Title: METTL13, eEF1A lysine and N-terminal methyltransferase, Homo sapiens (entries 1 to 261 of 522)

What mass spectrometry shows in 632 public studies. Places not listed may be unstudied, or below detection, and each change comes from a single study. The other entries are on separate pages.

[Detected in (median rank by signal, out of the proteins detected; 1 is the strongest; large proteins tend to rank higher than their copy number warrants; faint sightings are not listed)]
• CHP-212 cells; no. 460 of 1900 (1 study)
• cultured breast cell line; no. 900 of 6900 (1 study)
• NB1 cells; no. 1100 of 8300 (2 studies, 800 to 1400)
• D283 Med cells; no. 1400 of 9600 (1 study)
• 1BR3-hTERT cells; no. 1400 of 7400 (1 study)
• NCI-H929 cells; no. 1600 of 8500 (1 study)
• JJN-3 cells; no. 1600 of 8400 (1 study)
• BT-549 cells; no. 1500 of 7200 (2 studies, 1400 to 1500)
• 92-1 cells; no. 990 of 2900 (1 study)
• embryoid bodies; no. 1600 of 7200 (1 study)
• HCT-15 cells; no. 1400 of 5400 (1 study)
• adipose-derived stem cells; no. 1100 of 3100 (1 study)
• PC-3 cells; no. 1500 of 6400 (9 studies, middle half 1400 to 2100)
• NT2-D1 cells; no. 1400 of 4800 (1 study)
• LS180 cells; no. 2100 of 11000 (1 study)
• HCCLM3 cells; no. 1600 of 5800 (1 study)
• UPMD2 cells; no. 1200 of 3200 (1 study)
• HL-60 cells; no. 1600 of 5800 (2 studies, 1100 to 2000)
• LM2 cells; no. 1800 of 7400 (1 study)
• PC-3 and PC-3M cells; no. 1100 of 2600 (1 study)
• BT-474 cells; no. 1600 of 6100 (3 studies, 1300 to 2000)
• SK-BR-3 cells; no. 1600 of 5600 (1 study)
• lymphoma cell lines; no. 2100 of 9100 (1 study)
• induced pluripotent stem cells; no. 1900 of 7700 (14 studies, middle half 1400 to 2400)
• 1321N1 cells; no. 2300 of 11000 (1 study)
• H460 cells; no. 1800 of 6500 (1 study)
• foreskin fibroblasts; no. 1900 of 7200 (1 study)
• KG-1 cells; no. 1800 of 6000 (1 study)
• trophectoderm-like cells; no. 2100 of 8600 (1 study)
• MEL202 R625G-DEG cells; no. 2100 of 7900 (1 study)
• A375 cells; no. 1800 of 5900 (12 studies, middle half 1700 to 2300)
• MDA-MB-231-LM2 cells; no. 1800 of 5600 (1 study)
• A2780 cells; no. 2100 of 7300 (3 studies, 2000 to 2700)
• SK-MEL-28 cells; no. 2500 of 11000 (1 study)
• T47D cells; no. 1900 of 5700 (4 studies, 1200 to 2300)
• GSC456 glioblastoma stem cells; no. 2100 of 7000 (1 study)
• pluripotent stem cells; no. 1900 of 5600 (1 study)
• OV81.2 cells; no. 2100 of 7200 (1 study)
• LPS141 cells; no. 2300 of 8200 (1 study)
• MCF7-TR cells; no. 1400 of 3100 (1 study)
• PL-21 cells; no. 1900 of 5700 (1 study)
• A375R cells; no. 1900 of 5600 (1 study)
• SKM-1 cells; no. 2000 of 6000 (1 study)
• KBM-7 cells; no. 2200 of 7500 (1 study)
• Huh7 xenograft tumor (Homo sapiens with Mus musculus); no. 1700 of 4400 (1 study)
• pancreatic cancer cells; no. 2200 of 7000 (2 studies, 1500 to 2900)
• hESC-derived organoids; no. 2200 of 7200 (1 study)
• SIG-M5 cells; no. 2000 of 5800 (1 study)
• HaCaT cells (Homo sapiens with Human alphaherpesvirus 1); no. 2100 of 6600 (1 study)
• medulloblastoma; no. 2300 of 7700 (2 studies, 1900 to 2700)
• prostate tumor orthograft (Homo sapiens with Mus musculus); no. 1300 of 2700 (1 study)
• iPSC-derived neurons; no. 2300 of 7500 (4 studies, 1700 to 3100)
• JeKo-1 cells; no. 2000 of 5500 (1 study)
• Ewing sarcoma xenograft tumors (Homo sapiens with Mus musculus); no. 2000 of 5600 (1 study)
• MD55A3 cells; no. 2300 of 7700 (1 study)
• HMy2.C1R cells; no. 2300 of 7700 (1 study)
• SH-SY5Y cells; no. 2300 of 7500 (13 studies, middle half 2100 to 2700)
• NALM-6 cells; no. 2400 of 8100 (1 study)
• Caco-2 cells; no. 2200 of 6800 (3 studies, 2000 to 3400)
• GP2d cells; no. 2100 of 6200 (1 study)
• MCF7 and T47D cells; no. 2300 of 7400 (1 study)
• A-498 cells; no. 2300 of 7400 (1 study)
• HAP1 cells; no. 2300 of 7100 (11 studies, middle half 2100 to 2800)
• ovarian clear cell carcinoma cells; no. 2100 of 6100 (1 study)
• OCI-AML5 cells; no. 2100 of 5900 (1 study)
• TEX cells; no. 2300 of 6800 (1 study)
• MM6 cells; no. 2100 of 5900 (1 study)
• UT-7 cells; no. 2100 of 5900 (1 study)
• glioma stem cells; no. 2600 of 8500 (2 studies, 2400 to 2700)
• iPS cells; no. 2400 of 7100 (2 studies, 1800 to 2900)
• cancer cell lines; no. 2300 of 6900 (2 studies, 2000 to 2700)
• SEM cells; no. 2500 of 8100 (1 study)
• SW1463 cells; no. 2600 of 8600 (1 study)
• A549-hACE2 cells (Homo sapiens with Severe acute respiratory syndrome coronavirus 2); no. 2300 of 6700 (1 study)
• U-87 MG cells; no. 2500 of 7900 (2 studies)
• HaCaT cells; no. 2600 of 8400 (3 studies, 2400 to 3100)
• SK-N-BE(2) cells (Homo sapiens with Human alphaherpesvirus 3); no. 2100 of 5600 (1 study)
• MCF10A cells; no. 2400 of 7300 (4 studies, 1800 to 3400)
• Flp-In 293 cells; no. 2500 of 7700 (1 study)
• PSN1 cells; no. 2700 of 8900 (1 study)
• differentiated neural progenitor cells; no. 2200 of 5900 (1 study)
• fibroblasts (Homo sapiens with human cytomegalovirus); no. 2300 of 6600 (1 study)
• MDA-MB-468 cells; no. 2300 of 6200 (4 studies, 1900 to 2900)
• LN-229 cells; no. 1500 of 2900 (1 study)
• neuroblastoma cells; no. 1800 of 3800 (1 study)
• SNU-C5 cells (Homo sapiens with Escherichia coli); no. 2800 of 9100 (1 study)
• SK-N-BE(2) cells; no. 2400 of 6600 (2 studies, 2100 to 2600)
• bone marrow mesenchymal stem cells; no. 2200 of 5500 (2 studies, 790 to 3600)
• A549-hACE2 cells; no. 2400 of 6700 (1 study)
• SCaBER cells; no. 2200 of 5400 (1 study)
• SUM159PT cells; no. 2300 of 6000 (4 studies, 1600 to 2900)
• ML-2 cells; no. 2200 of 5800 (1 study)
• medulloblastoma tumor; no. 2700 of 8300 (1 study)
• SW620 cells; no. 2400 of 6800 (3 studies, 2000 to 2600)
• low-grade serous ovarian cancer cells; no. 1700 of 3400 (1 study)
• cancer-associated fibroblasts; no. 2400 of 6700 (2 studies, 2200 to 2600)
• MNT-1 cells; no. 2300 of 5800 (2 studies, 2200 to 2400)
• RKO cells; no. 2400 of 6500 (6 studies, 2000 to 3300)
• A549 cells (Homo sapiens with Simian adenovirus Y25 with Severe acute respiratory syndrome coronavirus 2); no. 2400 of 6400 (1 study)
• 22Rv1 cells; no. 2300 of 6000 (5 studies, 2100 to 2600)
• HEL92.1.7 cells; no. 2300 of 5800 (1 study)
• SU-DIPGXIII cells; no. 1600 of 2600 (1 study)
• LNCaP cells; no. 2400 of 6300 (5 studies, 1900 to 4300)
• K562 cells; no. 2400 of 6200 (19 studies, middle half 2000 to 2900)
• KG-1a cells; no. 2400 of 6000 (1 study)
• KM12L4a cells; no. 2300 of 5600 (1 study)
• MCF-7 cells; no. 2400 of 5900 (21 studies, middle half 2000 to 2600)
• bronchoalveolar lavage fluid; no. 2100 of 4600 (1 study)
• MOLM-13 cells; no. 2700 of 7600 (2 studies, 2400 to 3000)
• SET-2 cells; no. 2400 of 5900 (1 study)
• SeAx cells; no. 1800 of 3500 (1 study)
• osteosarcoma cells; no. 2600 of 7100 (1 study)
• U1 cells (Homo sapiens with Human immunodeficiency virus 1); no. 2500 of 6400 (1 study)
• HUVEC-CS cells; no. 2400 of 5900 (1 study)
• kidney tubular epithelial cells; no. 3000 of 9200 (1 study)
• TT cells; no. 2800 of 8100 (1 study)
• HT-29 cells; no. 2800 of 8300 (4 studies, 2800 to 3100)
• cultured adipocytes; no. 2400 of 6000 (1 study)
• THP-1 cells; no. 2400 of 6100 (10 studies, middle half 2200 to 2800)
• LM3 cells; no. 2300 of 5300 (1 study)
• WM239A cells; no. 2700 of 7200 (1 study)
• SW1990 cells; no. 2600 of 7000 (1 study)
• OVCAR-8 cells; no. 2600 of 6600 (1 study)
• SNU-C5 cells; no. 2800 of 8000 (1 study)
• Hs 578T cells; no. 2400 of 5500 (1 study)
• KM12C cells; no. 2600 of 6800 (1 study)
• MV4-11 cells; no. 2700 of 7000 (4 studies, 2300 to 3600)
• KYSE-270 cells; no. 2900 of 8300 (1 study)
• prostate cancer cells; no. 3100 of 9600 (1 study)
• EOL-1 cells; no. 2400 of 5900 (1 study)
• T24 cells; no. 2600 of 6400 (2 studies, 1600 to 3500)
• CD34+ hematopoietic stem/progenitor cells; no. 2700 of 7000 (1 study)
• keratinocytes; no. 2100 of 4400 (2 studies, 1900 to 2300)
• mammary epithelial and breast cancer cell lines; no. 2100 of 4300 (1 study)
• H4 cells; no. 2300 of 5100 (1 study)
• OECM-1 cells; no. 2600 of 6700 (1 study)
• NCI-H660 cells; no. 3200 of 9500 (1 study)
• HCT116 cells; no. 2500 of 6100 (22 studies, middle half 2300 to 3000)
• MM.1S cells; no. 2600 of 6400 (6 studies, 1800 to 4700)
• Huh1 cells; no. 2500 of 5900 (2 studies, 2100 to 2800)
• THP-1 cells (Homo sapiens with Semliki Forest virus); no. 2300 of 4900 (1 study)
• Kasumi-1 cells; no. 2200 of 4500 (3 studies, 2100 to 2700)
• A549-ACE2 cells; no. 2500 of 5700 (3 studies, 2400 to 3500)
• MDA-MB-231 cells; no. 2500 of 5700 (22 studies, middle half 2200 to 3000)
• OVCAR-3 cells; no. 3100 of 8700 (2 studies, 2300 to 3800)
• T-ALL cells; no. 2800 of 7500 (1 study)
• ME-1 cells; no. 2500 of 5800 (1 study)
• MRC-5 cells; no. 2500 of 5900 (1 study)
• MRC-5 cells (Homo sapiens with Simian adenovirus Y25 with Severe acute respiratory syndrome coronavirus 2); no. 2600 of 5900 (1 study)
• PLB-985 cells; no. 2600 of 5900 (1 study)
• OPM-2 cells; no. 3000 of 8100 (1 study)
• MEG-01 cells; no. 2900 of 7300 (2 studies, 2500 to 3300)
• A549-ACE2 cells (Homo sapiens with Severe acute respiratory syndrome coronavirus 2); no. 2500 of 5700 (3 studies, 2500 to 3600)
• Jurkat cells; no. 2800 of 6800 (11 studies, middle half 2400 to 3600)
• Mono-Mac-6 cells; no. 2600 of 6000 (1 study)
• giant cell tumor of bone cells; no. 2800 of 7000 (1 study)
• naive pluripotent stem cells; no. 2200 of 4300 (1 study)
• HEK293T cells; no. 2700 of 6300 (29 studies, middle half 2200 to 3200)
• embryonic stem cells; no. 2900 of 7200 (5 studies, 2200 to 3900)
• H1299 cells; no. 2900 of 7500 (2 studies, 2600 to 3300)
• induced neurons; no. 3000 of 7600 (3 studies, 2600 to 4800)
• MO3.13 cells; no. 1900 of 3200 (1 study)
• MIA PaCa-2 cells; no. 2700 of 6100 (7 studies, 1400 to 3600)
• COR-L24 cells; no. 3100 of 8500 (1 study)
• Ishikawa cells; no. 2800 of 6800 (1 study)
• U2OS cells; no. 2900 of 7400 (9 studies, middle half 2300 to 3700)
• A549 cells; no. 2800 of 6500 (24 studies, middle half 2400 to 3100)
• AsPC-1 cells; no. 2800 of 6700 (1 study)
• MelJuSo cells; no. 2800 of 6700 (1 study)
• THP-1 macrophages (Homo sapiens with Vaccinia virus); no. 2900 of 7200 (1 study)
• NBL-S cells; no. 2100 of 3900 (1 study)
• melanoma; no. 3000 of 7400 (2 studies, 2200 to 3700)
• organotypic epidermis; no. 2800 of 6700 (1 study)
• iPSC-derived neural cells; no. 3200 of 8300 (1 study)
• DLD-1 cells; no. 2600 of 5600 (6 studies, 2100 to 4000)
• K029A cells; no. 2800 of 6600 (1 study)
• HT-1080 cells; no. 2500 of 5000 (5 studies, 2300 to 3300)
• DU145 cells; no. 2800 of 6200 (2 studies, 2100 to 3400)
• vertebra bone marrow; no. 2600 of 5400 (1 study)
• hematopoietic stem cells; no. 2100 of 3500 (1 study)
• T-REx-293 cells; no. 3000 of 7100 (2 studies, 2200 to 3700)
• NB4 cells; no. 2700 of 6000 (1 study)
• Patu-T cells; no. 1900 of 2800 (1 study)
• breast tumor; no. 2600 of 5400 (2 studies, 1700 to 3500)
• iPSC-derived macrophages; no. 3000 of 7200 (2 studies, 2900 to 3100)
• stem cell-derived cerebral organoids; no. 2700 of 5600 (1 study)
• SaOS-2 cells; no. 3000 of 7000 (1 study)
• BE(2)-C cells; no. 2600 of 5400 (2 studies, 2100 to 3200)
• H9 embryonic stem cells; no. 2400 of 4600 (1 study)
• mobilized peripheral blood CD34+ cells; no. 3300 of 8300 (1 study)
• HMC3 cells; no. 3300 of 8200 (1 study)
• vertebra; no. 2700 of 5700 (1 study)
• A549 cells (Homo sapiens with Human adenovirus C serotype 5); no. 2700 of 5600 (1 study)
• IMR-32 cells; no. 2100 of 3200 (1 study)
• OCI-AML2 cells; no. 2600 of 5200 (2 studies, 2300 to 3000)
• U937 cells; no. 2900 of 6100 (4 studies, 2300 to 3500)
• Caki-1 cells; no. 2100 of 3400 (1 study)
• LNCaP AI cells; no. 3000 of 6700 (1 study)
• A673 cells; no. 2800 of 5900 (2 studies, 2600 to 3100)
• TIG-3 cells; no. 3000 of 6700 (1 study)
• DAOY cells; no. 3100 of 7000 (1 study)
• EGI-1 cells; no. 2800 of 5800 (1 study)
• cultured cancer cells; no. 3400 of 8300 (1 study)
• leukemic stem/progenitor cells; no. 3300 of 7800 (1 study)
• iPSC-derived neuronal cells; no. 3300 of 7600 (1 study)
• fibroblasts (Homo sapiens with Murine respirovirus); no. 3200 of 7300 (1 study)
• GAMG cells; no. 3200 of 7400 (1 study)
• iPSC-derived cardiomyocyte differentiation culture; no. 2500 of 4400 (1 study)
• Ramos cells; no. 2800 of 5500 (4 studies, 2500 to 3100)
• RS4;11 cells; no. 2900 of 5800 (1 study)
• RPMI-8226 cells; no. 3000 of 6200 (2 studies, 2900 to 3000)
• VL-17A cells; no. 3000 of 6100 (1 study)
• ChiPS4 cells; no. 2300 of 3900 (1 study)
• A549 cells (Homo sapiens with Influenza A virus); no. 3200 of 7100 (4 studies, 2000 to 3400)
• AGS cells; no. 3000 of 6500 (2 studies, 2600 to 3500)
• LS1034 cells; no. 3400 of 7900 (1 study)
• CD4+ CAR-T cells; no. 2700 of 5100 (1 study)
• MAST109 cells; no. 3600 of 8700 (1 study)
• SK-N-BE(2)-C cells; no. 2600 of 4700 (1 study)
• NCI-H2030 cells; no. 3400 of 7900 (1 study)
• A549 cells (Homo sapiens with Influenza B virus); no. 2800 of 5300 (1 study)
• SD-1 cells; no. 2900 of 5700 (1 study)
• limbal epithelial stem cells; no. 2500 of 4100 (1 study)
• PNT1A cells; no. 2800 of 5300 (1 study)
• H441 cells; no. 3400 of 7700 (2 studies, 2600 to 4200)
• iPSC-derived cardiomyocytes; no. 3600 of 8600 (2 studies, 2800 to 4400)
• glioblastoma cells; no. 3300 of 7200 (3 studies, 2500 to 3300)
• HEK293 cells; no. 3300 of 7100 (29 studies, middle half 2700 to 3900)
• A549 cells (Homo sapiens with Severe acute respiratory syndrome coronavirus 2); no. 3000 of 6000 (2 studies, 3000 to 3100)
• BT-20 cells; no. 3000 of 6000 (2 studies, 2500 to 3600)
• hTERT RPE-1 cells; no. 3500 of 7800 (2 studies, 2900 to 4000)
• SiHa cells (Homo sapiens with Human papillomavirus type 16); no. 2500 of 3900 (1 study)
• Calu-3 cells (Homo sapiens with Severe acute respiratory syndrome coronavirus 2); no. 3400 of 7400 (3 studies, 2900 to 3500)
• pelvis bone marrow; no. 3000 of 5500 (1 study)
• lung; no. 3900 of 9800 (2 studies, 3500 to 4400)
• patient-derived tumoroids; no. 3200 of 6600 (1 study)
• dermal fibroblasts; no. 3100 of 6100 (4 studies, 2300 to 3700)
• Huh7 cells (Homo sapiens with SARS coronavirus); no. 3200 of 6500 (1 study)
• Mast97 cells; no. 3700 of 8700 (1 study)
• KM12SM cells; no. 3300 of 6700 (1 study)
• pelvis; no. 3000 of 5400 (1 study)
• SW480 cells; no. 3500 of 7400 (6 studies, 2500 to 4500)
• peripheral blood AML blasts; no. 3000 of 5500 (1 study)
• T2 cells; no. 2800 of 4700 (1 study)
• Ewing sarcoma cells; no. 3500 of 7300 (1 study)
• ovarian tumor; no. 3500 of 7300 (3 studies, 3000 to 4300)
• neural stem cells; no. 3700 of 8400 (2 studies, 3500 to 4000)
• cerebral organoids; no. 3400 of 6800 (3 studies, 3300 to 3500)
• AC16 cells; no. 3300 of 6500 (2 studies, 2600 to 3900)
• LS174T cells; no. 3200 of 6000 (1 study)
• telencephalic organoids; no. 3100 of 5900 (1 study)
• cortical organoids; no. 3200 of 6100 (1 study)
• Tig120 fibroblasts; no. 2400 of 3500 (1 study)
• fibroblasts; no. 3400 of 7000 (4 studies, 2500 to 4500)
• SK-MEL-147 cells; no. 3700 of 8000 (1 study)
• memory T cells; no. 3100 of 5500 (1 study)
• KCNR cells; no. 3800 of 8700 (1 study)
• skin fibroblasts; no. 2700 of 4400 (3 studies, 2200 to 4400)
• BLM cells; no. 3600 of 7700 (1 study)
• retinal pigment epithelium; no. 3500 of 7100 (1 study)
• MDA-MB-415 cells; no. 2600 of 4000 (1 study)